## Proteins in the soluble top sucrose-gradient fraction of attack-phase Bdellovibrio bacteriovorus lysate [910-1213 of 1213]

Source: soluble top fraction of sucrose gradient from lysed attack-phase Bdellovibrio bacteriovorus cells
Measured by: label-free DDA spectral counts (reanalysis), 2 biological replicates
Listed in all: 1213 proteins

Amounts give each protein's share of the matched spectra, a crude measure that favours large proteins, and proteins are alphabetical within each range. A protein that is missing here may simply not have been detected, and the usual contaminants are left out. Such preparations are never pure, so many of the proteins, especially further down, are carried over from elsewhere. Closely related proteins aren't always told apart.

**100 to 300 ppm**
gene	accession	description
ade	A0A1Z3N6S4	Adenine deaminase
AZI85_02025	A0A150WWA7	Nitrogen fixation protein NifA
AZI85_05015	A0A150WIY4	Actin-binding protein
AZI85_05335	A0A150WIF8	Thiol:disulfide interchange protein
AZI85_07435	A0A150WG03	Selenocysteine lyase
AZI85_10020	A0A150WE48	Fe-S metabolism protein SufE
AZI85_12040	A0A150WCT2	Acetylornithine aminotransferase
AZI85_13965	A0A150WUK6	Aminopeptidase N
AZI85_14590	A0A150WVF5	Uncharacterized protein
AZI86_04165	A0A150WP33	ATP-dependent RNA helicase
AZI86_04225	A0A150WP35	Transketolase
AZI86_10955	A0A150WL44	UDP-N-acetyl glucosamine 2-epimerase
AZI87_05425	A0A161PUQ2	Ribosomal subunit interface protein
AZI87_12275	A0A162G939	UDP-N-acetylmuramate:L-alanyl-gamma-D-glutamyl-meso-diaminopimelate ligase
AZI87_13070	A0A161PR27	Alcohol dehydrogenase
AZI87_14270	A0A161PQX7	Ubiquinone/menaquinone biosynthesis protein
AZI87_14895	A0A161PPN9	Methyl-accepting transducer domain-containing protein
AZI87_15590	A0A162FXH9	Peptide ABC transporter permease
B9G79_00015	A0A1Z3N3M3	FHA domain-containing protein
B9G79_00060	A0A1Z3N3M2	DUF374 domain-containing protein
B9G79_00080	A0A1Z3N3W7	Pyridoxal phosphate biosynthetic protein
B9G79_00205	A0A1Z3N3N4	Cell shape determination protein CcmA
B9G79_00295	A0A1Z3N3Q7	AAA family ATPase
B9G79_00505	A0A1Z3N3U1	Lipoprotein carrier protein LolA
B9G79_00545	A0A1Z3N455	Uncharacterized protein
B9G79_00625	A0A1Z3N417	ABC transporter ATP-binding protein
B9G79_00710	A0A1Z3ND13	Purine nucleoside phosphorylase
B9G79_00715	A0A1Z3N3Y8	Pseudouridine synthase
B9G79_00730	A0A1Z3N403	tRNA (Adenosine(37)-N6)-threonylcarbamoyltransferase complex dimerization subunit type 1 TsaB
B9G79_00735	A0A1Z3N3Y7	RIP metalloprotease RseP
B9G79_00870	A0A1Z3N4A1	arsenite-transporting ATPase
B9G79_01010	A0A1Z3N438	Quinolinate synthase
B9G79_01015	A0A1Z3N442	Gliding-motility protein MglA
B9G79_01025	A0A1Z3N446	Nucleoid-associated protein B9G79_01025
B9G79_01180	A0A1Z3ND20	Pirin family protein
B9G79_01225	A0A1Z3N4F1	Polyketide cyclase
B9G79_01320	A0A1Z3N4I7	Polyketide cyclase
B9G79_01600	A0A1Z3N4F0	GNAT family N-acetyltransferase
B9G79_01610	A0A1Z3N4E7	Uncharacterized protein
B9G79_01680	A0A1Z3N4F6	Uncharacterized protein
B9G79_01685	A0A1Z3ND26	ABC transporter ATP-binding protein
B9G79_01755	A0A1Z3N4R3	Sulfurtransferase
B9G79_01765	A0A1Z3N4I4	Metallopeptidase
B9G79_01990	A0A1Z3ND50	Uncharacterized protein
B9G79_01995	A0A1Z3N4M7	TonB C-terminal domain-containing protein
B9G79_02025	A0A1Z3N4M6	Coiled coil domain-containing protein
B9G79_02030	A0A1Z3N4M4	Uncharacterized protein
B9G79_02035	A0A1Z3N4W2	3-phosphoshikimate 1-carboxyvinyltransferase
B9G79_02040	A0A1Z3N4N3	Shikimate synthase
B9G79_02110	A0A1Z3N4V8	Uncharacterized protein
B9G79_02185	A0A1Z3N4Q0	Uncharacterized protein
B9G79_02330	A0A1Z3N4T6	Murein peptide amidase A
B9G79_02410	A0A1Z3N4V9	ABC transporter ATP-binding protein
B9G79_02475	A0A1Z3N526	Magnesium transporter MgtE intracellular domain-containing protein
B9G79_02555	A0A1Z3N4X0	DNA-binding protein
B9G79_02675	A0A1Z3N507	Penicillin-binding protein 1B
B9G79_02865	A0A1Z3N533	RNA polymerase sigma factor
B9G79_02880	A0A1Z3N539	Adhesin domain-containing protein
B9G79_02945	A0A1Z3N537	Uncharacterized protein
B9G79_03000	A0A1Z3N551	Soluble ligand binding domain-containing protein
B9G79_03045	A0A1Z3N568	D-glycero-beta-D-manno-heptose 1-phosphate adenylyltransferase
B9G79_03120	A0A1Z3N586	Chemotaxis protein
B9G79_03145	A0A1Z3N582	Exonuclease
B9G79_03155	A0A1Z3ND47	Uncharacterized protein
B9G79_03225	A0A1Z3N590	Dihydrofolate reductase
B9G79_03240	A0A1Z3N5B5	Quercetin 2,3-dioxygenase
B9G79_03245	A0A1Z3N5A8	Copper chaperone PCu(A)C
B9G79_03270	A0A1Z3N5B1	Uracil phosphoribosyltransferase
B9G79_03295	A0A1Z3N5C4	beta-lactamase
B9G79_03470	A0A1Z3ND38	GDP-mannose pyrophosphatase
B9G79_03560	A0A1Z3N5G7	Dehydrogenase
B9G79_03635	A0A1Z3N5G5	Long-chain fatty acid--CoA ligase
B9G79_03675	A0A1Z3N5H8	PorV/PorQ family protein
B9G79_03745	A0A1Z3N5I0	histidine kinase
B9G79_03765	A0A1Z3N5K3	ABC transporter ATP-binding protein
B9G79_03770	A0A1Z3N5J6	Organic solvent ABC transporter substrate-binding protein
B9G79_04015	A0A1Z3N5V1	Acyl-CoA desaturase
B9G79_04055	A0A1Z3N5Q7	Outer membrane protein beta-barrel domain-containing protein
B9G79_04690	A0A1Z3N622	DUF4382 domain-containing protein
B9G79_04725	A0A1Z3N606	NAD(P)-dependent oxidoreductase
B9G79_04840	A0A1Z3N635	PilZ domain-containing protein
B9G79_04970	A0A1Z3N688	Uncharacterized protein
B9G79_05035	A0A1Z3N683	PrpF family protein
B9G79_05355	A0A1Z3N6E0	DUF1844 domain-containing protein
B9G79_05360	A0A1Z3N6F8	Heat-shock protein
B9G79_05370	A0A1Z3N6G6	DUF58 domain-containing protein
B9G79_05490	A0A1Z3N6J2	AraC family transcriptional regulator
B9G79_05575	A0A1Z3N6H8	Uncharacterized protein
B9G79_05695	A0A1Z3N6L6	Class III signal peptide-containing protein
B9G79_05710	A0A1Z3N6N1	PilZ domain-containing protein
B9G79_05725	A0A1Z3N6I6	Nucleotide-gated potassium channel protein
B9G79_05735	A0A1Z3N6K7	Lytic murein transglycosylase
B9G79_05865	A0A1Z3NDA8	Uncharacterized protein
B9G79_05955	A0A1Z3N6V9	12-oxophytodienoate reductase
B9G79_06090	A0A1Z3N6U2	Uncharacterized protein
B9G79_06210	A0A1Z3N6U9	DNA starvation/stationary phase protection protein
B9G79_06240	A0A1Z3N6T7	Cytochrome c oxidase accessory protein CcoG
B9G79_06255	A0A1Z3N6X3	cytochrome-c oxidase
B9G79_06275	A0A1Z3N6U4	Sulfatase-modifying factor enzyme-like domain-containing protein
B9G79_06400	A0A1Z3N6Y2	Fibrinogen C-terminal domain-containing protein
B9G79_06440	A0A1Z3N743	tRNA 2-selenouridine(34) synthase MnmH
B9G79_06460	A0A1Z3N6Z1	Peptidase S74 domain-containing protein
B9G79_06500	A0A1Z3N753	Endonuclease/exonuclease/phosphatase domain-containing protein
B9G79_06605	A0A1Z3N705	Cytochrome c domain-containing protein
B9G79_06760	A0A1Z3N797	Chemotaxis protein
B9G79_06805	A0A1Z3N752	Uncharacterized protein
B9G79_07005	A0A1Z3N7B8	Cytidine deaminase
B9G79_07090	A0A1Z3N7B0	Lipoprotein
B9G79_07150	A0A1Z3N7C0	dCTP deaminase
B9G79_07165	A0A1Z3N7D6	Response regulatory domain-containing protein
B9G79_07255	A0A1Z3N7D5	Cell morphology protein
B9G79_07290	A0A1Z3N7E0	Fe3+-siderophores ABC transporter protein
B9G79_07385	A0A1Z3N7H2	Heptosyltransferase
B9G79_07515	A0A1Z3N7J5	Scaffold protein Nfu/NifU N-terminal domain-containing protein
B9G79_07530	A0A1Z3N7N6	ABC transporter ATP-binding protein
B9G79_07680	A0A1Z3N7M5	Uncharacterized protein
B9G79_08015	A0A1Z3N7U9	Sec translocon accessory complex subunit YajC
B9G79_08065	A0A1Z3N7W0	Transcriptional regulator
B9G79_08175	A0A1Z3N7U6	AsmA-like C-terminal domain-containing protein
B9G79_08465	A0A1Z3N806	DNA-binding response regulator
B9G79_08630	A0A1Z3N860	Uncharacterized protein
B9G79_08635	A0A1Z3N855	Outer membrane lipoprotein BamD-like domain-containing protein
B9G79_08680	A0A1Z3N870	Uncharacterized protein
B9G79_08700	A0A1Z3N861	Uncharacterized protein
B9G79_08755	A0A1Z3N871	Flagellar assembly protein T C-terminal domain-containing protein
B9G79_09225	A0A1Z3N8J5	Peptide ABC transporter
B9G79_09350	A0A1Z3NDC9	Glutathione peroxidase
B9G79_09400	A0A1Z3N8G2	Resolvase
B9G79_09580	A0A1Z3N8M7	Peptidyl-prolyl cis-trans isomerase
B9G79_09625	A0A1Z3NDF4	Uncharacterized protein
B9G79_09665	A0A1Z3N8L3	TIGR02147 family protein
B9G79_09670	A0A1Z3N8R5	PhnB-like domain-containing protein
B9G79_09755	A0A1Z3N8S0	Ferrous iron transporter A
B9G79_09765	A0A1Z3N8R2	6-carboxy-5,6,7,8-tetrahydropterin synthase
B9G79_09770	A0A1Z3N8P1	6-carboxy-5,6,7,8-tetrahydropterin synthase
B9G79_09800	A0A1Z3NDC8	histidine kinase
B9G79_09840	A0A1Z3N8U5	TIGR04552 family protein
B9G79_09855	A0A1Z3N8Q5	MFS transporter
B9G79_09915	A0A1Z3NDC6	Acyl-CoA thioesterase
B9G79_09945	A0A1Z3NDD0	Poly A polymerase
B9G79_09985	A0A1Z3N8R8	Formimidoylglutamase
B9G79_10030	A0A1Z3NDG3	High-potential iron-sulfur protein
B9G79_10295	A0A1Z3N8Y2	Transporter
B9G79_10305	A0A1Z3N8Y4	Peptidase
B9G79_10320	A0A1Z3N8Y1	tRNA methyltransferase
B9G79_10440	A0A1Z3N930	Antitoxin
B9G79_10490	A0A1Z3N944	Polysaccharide biosynthesis protein
B9G79_10580	A0A1Z3N932	CDP-glucose 4,6-dehydratase
B9G79_10730	A0A1Z3N991	23S rRNA methyltransferase
B9G79_10825	A0A1Z3N973	Iron ABC transporter
B9G79_10830	A0A1Z3N976	Hydrogenase
B9G79_10840	A0A1Z3N993	Cytochrome C
B9G79_10845	A0A1Z3N992	Cytochrome C biogenesis protein
B9G79_10850	A0A1Z3N979	Cytochrome c biogenesis protein
B9G79_10865	A0A1Z3N9C4	Uncharacterized protein
B9G79_10880	A0A1Z3N986	General secretion pathway protein GspC
B9G79_10885	A0A1Z3N9B1	Type II secretion system protein GspD
B9G79_10930	A0A1Z3NDF9	General secretion pathway protein GspK
B9G79_10945	A0A1Z3N9D0	General secretion pathway protein GspM
B9G79_10950	A0A1Z3N9C1	Type II secretion system protein GspN
B9G79_11095	A0A1Z3N9H7	Peptidase M16
B9G79_11165	A0A1Z3N9E4	Methylmalonate-semialdehyde dehydrogenase (CoA acylating)
B9G79_11205	A0A1Z3N9E5	Ppx/GppA phosphatase N-terminal domain-containing protein
B9G79_11315	A0A1Z3N9F3	Two-component system response regulator
B9G79_11330	A0A1Z3N9J1	Cyclic nucleotide-binding domain-containing protein
B9G79_11370	A0A1Z3N9I4	Outer membrane protein assembly factor BamA
B9G79_11375	A0A1Z3NDG9	Lipoprotein-releasing system ATP-binding protein LolD
B9G79_11395	A0A1Z3N9H6	HD family phosphohydrolase
B9G79_11400	A0A1Z3NDE8	Nucleoside triphosphate pyrophosphohydrolase
B9G79_11410	A0A1Z3N9H8	PilZ domain-containing protein
B9G79_11420	A0A1Z3N9I9	TolR-like protein
B9G79_11820	A0A1Z3N9P8	Tryptophan halogenase
B9G79_11955	A0A1Z3N9U3	peptide-methionine (R)-S-oxide reductase
B9G79_12105	A0A1Z3N9Z5	Solute-binding protein family 3/N-terminal domain-containing protein
B9G79_12115	A0A1Z3N9Y3	Thiol reductase thioredoxin
B9G79_12155	A0A1Z3N9W6	Cell wall anchor protein
B9G79_12175	A0A1Z3N9Z6	BolA family transcriptional regulator
B9G79_12180	A0A1Z3N9W3	Uncharacterized protein
B9G79_12235	A0A1Z3N9Z3	YchJ-like middle NTF2-like domain-containing protein
B9G79_12445	A0A1Z3NA42	SHSP domain-containing protein
B9G79_12635	A0A1Z3NDI1	Transglycosylase SLT domain-containing protein
B9G79_12715	A0A1Z3NA87	TPM domain-containing protein
B9G79_12720	A0A1Z3NA91	TPM domain-containing protein
B9G79_12735	A0A1Z3NA70	Lipoprotein
B9G79_12800	A0A1Z3NA78	2Fe-2S ferredoxin-type domain-containing protein
B9G79_13005	A0A1Z3NAC0	J domain-containing protein
B9G79_13075	A0A1Z3NAD9	FecR protein domain-containing protein
B9G79_13330	A0A1Z3NAI1	Hydantoin utilization protein
B9G79_13365	A0A1Z3NAL3	Phosphoenolpyruvate carboxylase
B9G79_13445	A0A1Z3NAJ2	Phosphatidate phosphatase APP1 catalytic domain-containing protein
B9G79_13495	A0A1Z3NAL8	MFS transporter
B9G79_13605	A0A1Z3NAS7	Transporter
B9G79_13670	A0A1Z3NAP8	DUF883 domain-containing protein
B9G79_13695	A0A1Z3NAS4	Mg2+ and Co2+ transporter
B9G79_13725	A0A1Z3NAQ8	Methyltransferase
B9G79_13730	A0A1Z3NAU4	3-methyl-2-oxobutanoate dehydrogenase (2-methylpropanoyl-transferring)
B9G79_13795	A0A1Z3NAU5	Uncharacterized protein
B9G79_14005	A0A1Z3NAY1	S-(hydroxymethyl)glutathione dehydrogenase
B9G79_14055	A0A1Z3NAZ1	Acriflavin resistance protein
B9G79_14185	A0A1Z3NDI3	Fimbrial assembly protein
B9G79_14190	A0A1Z3NB29	Pilus assembly protein PilO
B9G79_14195	A0A1Z3NB10	Fimbrial assembly protein
B9G79_14240	A0A1Z3NAZ5	Aspartate carbamoyltransferase
B9G79_14285	A0A1Z3NDJ6	5'-nucleosidase
B9G79_14310	A0A1Z3NB48	LPS export ABC transporter periplasmic protein LptC
B9G79_14315	A0A1Z3NB31	Adventurous gliding motility protein S
B9G79_14365	A0A1Z3NDK0	Uncharacterized protein
B9G79_14375	A0A1Z3NB42	Basic amino acid ABC transporter substrate-binding protein
B9G79_14625	A0A1Z3NBB4	Uncharacterized protein
B9G79_14740	A0A1Z3NBD3	Uncharacterized protein
B9G79_14780	A0A1Z3NB99	Cholesterol oxidase
B9G79_14865	A0A1Z3NBA3	Uncharacterized protein
B9G79_14925	A0A1Z3NBC3	Cell wall anchor protein
B9G79_14950	A0A1Z3NBC1	Zn-dependent protease
B9G79_14965	A0A1Z3NBH0	Uncharacterized protein
B9G79_14995	A0A1Z3NBF7	Uncharacterized protein
B9G79_15010	A0A1Z3NBC5	Hemagglutinin
B9G79_15060	A0A1Z3NBE9	Outer membrane protein beta-barrel domain-containing protein
B9G79_15375	A0A1Z3NBK1	Phosphoenolpyruvate carboxylase
B9G79_15460	A0A1Z3NBL3	GNAT family N-acetyltransferase
B9G79_15470	A0A1Z3NBQ5	Isoprenoid biosynthesis protein ElbB
B9G79_15505	A0A1Z3NBM9	Chemotaxis protein
B9G79_15545	A0A1Z3NBQ3	HIT family protein
B9G79_15675	A0A1Z3NBQ2	Flagellar hook-associated protein 1
B9G79_15745	A0A1Z3NBU3	Uncharacterized protein
B9G79_15790	A0A1Z3NBV8	Damage-inducible protein CinA
B9G79_15810	A0A1Z3NBT4	Short-chain dehydrogenase
B9G79_15900	A0A1Z3NBX9	Outer membrane protein beta-barrel domain-containing protein
B9G79_15940	A0A1Z3NC00	TolQ protein
B9G79_16045	A0A1Z3NBW9	Glyoxalase
B9G79_16120	A0A1Z3NBY3	S1/P1 Nuclease
B9G79_16560	A0A1Z3NCB0	Peptide ABC transporter permease
B9G79_16600	A0A1Z3NCB4	Threonylcarbamoyl-AMP synthase
B9G79_16615	A0A1Z3NC86	Arylesterase
B9G79_16680	A0A1Z3NCB2	Steroid delta-isomerase
B9G79_16700	A0A1Z3NC88	Glutathione peroxidase
B9G79_16725	A0A1Z3NCA1	Bacterial bifunctional deaminase-reductase C-terminal domain-containing protein
B9G79_16775	A0A1Z3NC98	Nuclease PIN
B9G79_16805	A0A1Z3NCE6	Transcription elongation factor GreAB
B9G79_16815	A0A1Z3NCA6	Hpt domain-containing protein
B9G79_16830	A0A1Z3NCA8	Osmotically inducible protein OsmC
B9G79_16895	A0A1Z3NCH1	Photosynthetic protein synthase I
B9G79_16940	A0A1Z3NCC3	Uncharacterized protein
B9G79_17025	A0A1Z3NCE5	Solute-binding protein family 3/N-terminal domain-containing protein
B9G79_17150	A0A1Z3NCK8	DEAD-box ATP-dependent RNA helicase RhpA
B9G79_17210	A0A1Z3NCH5	Uncharacterized protein
B9G79_17280	A0A1Z3NCJ6	Hemagglutinin
B9G79_17295	A0A1Z3NCN5	Haloacid dehalogenase
B9G79_17320	A0A1Z3NCM3	TlyA family rRNA (Cytidine-2'-O)-methyltransferase
B9G79_17395	A0A1Z3NCQ6	GP-PDE domain-containing protein
B9G79_17400	A0A1Z3NCM9	Tol-Pal system subunit TolQ
B9G79_17410	A0A1Z3NCN1	Energy transducer TonB
B9G79_17475	A0A1Z3NDN2	Uncharacterized protein
B9G79_17505	A0A1Z3NCP7	ABC transporter
B9G79_17530	A0A1Z3NCR5	Mannose-1-phosphate guanyltransferase
B9G79_17540	A0A1Z3NCP8	Uncharacterized protein
B9G79_17600	A0A1Z3NCQ8	ATP-binding protein
B9G79_17655	A0A1Z3NCV5	Uncharacterized protein
B9G79_17760	A0A1Z3NCU7	Outer membrane protein beta-barrel domain-containing protein
B9G79_17815	A0A1Z3NCU9	Lipoprotein
chey	Q3LFA2	Putative chemotaxis response regulator
coaD	A0A1Z3NBM7	Phosphopantetheine adenylyltransferase
coaE	A0A150WGE1	Dephospho-CoA kinase
cpab	Q68VE1	Pilus assembling protein
dapA	A0A161PEZ7	4-hydroxy-tetrahydrodipicolinate synthase
ddl	A0A150WRR1	D-alanine--D-alanine ligase
dnaA	A0A150WWT3	Chromosomal replication initiator protein DnaA
dut	A0A150WLQ5	Deoxyuridine 5'-triphosphate nucleotidohydrolase
engB	A0A1Z3NB78	Probable GTP-binding protein EngB
flgI	A0A1Z3NBT7	Flagellar P-ring protein
folE2	A0A150WHX3	GTP cyclohydrolase FolE2
ftsY	A0A1Z3NAD6	Signal recognition particle receptor FtsY
glmU	A0A162GMN1	Bifunctional protein GlmU
groES	A0A1Z3N4Z0	Co-chaperonin GroES
hflX	A0A1Z3N5G3	GTPase HflX
lexA	A0A150WVH6	LexA repressor
lpxC	A0A162GBM6	UDP-3-O-acyl-N-acetylglucosamine deacetylase
mfd	A0A161PEW2	Transcription-repair-coupling factor
mltG	A0A150WR43	Endolytic murein transglycosylase
motA	Q6URI1	Motility protein A
motB	Q6URI0	Motility protein B
murB	A0A162GK81	UDP-N-acetylenolpyruvoylglucosamine reductase
mutS2	A0A150WUG7	Endonuclease MutS2
obg	A0A150WQS2	GTPase Obg
pal	A0A150WIA2	Peptidoglycan-associated lipoprotein
pepA	A0A150WQG1	Probable cytosol aminopeptidase
purH	A0A1Z3N5U8	Bifunctional purine biosynthesis protein PurH
Q6URI4	Q6URI4	Uncharacterized protein
radA	A0A1Z3N6K6	DNA repair protein RadA
rnpA	A0A1Z3N3M4	Ribonuclease P protein component
rny	A0A162G6P3	Ribonuclease Y
rpe	A0A1Z3N6J6	Ribulose-phosphate 3-epimerase
rplR	A0A150WG42	Large ribosomal subunit protein uL18
rplS	A0A162G7B5	Large ribosomal subunit protein bL19
rpmE2	A0A150WR21	Large ribosomal subunit protein bL31B
rpmG	A0A1Z3N7D4	Large ribosomal subunit protein bL33
rpsI	A0A150WS28	Small ribosomal subunit protein uS9
rpsN	A0A150WGG3	Small ribosomal subunit protein uS14
rsfS	A0A150WQH7	Multifunctional fusion protein
rsmH	A0A150WNL4	Ribosomal RNA small subunit methyltransferase H
speH	A0A150WPN6	S-adenosylmethionine decarboxylase proenzyme
tpiA	A0A150WKP8	Triosephosphate isomerase
tpx	A0A150WKI4	Thiol peroxidase
uvrB	A0A162G2G3	UvrABC system protein B